# Klebsiella pneumoniae D-serine dehydratase (dsdA)

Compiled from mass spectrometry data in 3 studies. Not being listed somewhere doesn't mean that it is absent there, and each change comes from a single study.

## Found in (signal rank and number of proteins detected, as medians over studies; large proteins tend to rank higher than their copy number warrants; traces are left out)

• cultured cells; rank 990 of 2000 (3 studies, 870 to 1400)

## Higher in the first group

• PaDBS1R1 (5.8 µmol/L) vs untreated, in sensitive strain, in PaDBS1R1-sensitive Klebsiella pneumoniae grown in LB medium: 1.7-fold (n=3)

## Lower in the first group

• resistant vs sensitive strain, both grown with 5.8 µmol/L PaDBS1R1, in PaDBS1R1-resistant Klebsiella pneumoniae grown in LB medium vs PaDBS1R1-sensitive Klebsiella pneumoniae grown in LB medium: 2.1-fold (n=3)